## Bacillus subtilis tRNA (adenine(22)-N(1))-methyltransferase (trmK) [P54471]

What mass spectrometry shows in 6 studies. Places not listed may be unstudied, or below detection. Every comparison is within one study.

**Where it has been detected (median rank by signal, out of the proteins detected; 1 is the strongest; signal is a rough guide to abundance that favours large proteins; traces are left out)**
* cultured cells: no. 710 of 1800 (4 studies, 550 to 1300)
* spores and germinating cells: no. 760 of 1500 (1 study)
* pellicle biofilm: no. 1000 of 2500 (1 study)

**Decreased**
* Bacillus subtilis 168 cells grown in LB; transition phase vs late exponential phase, wild type: 1.6× (n=4)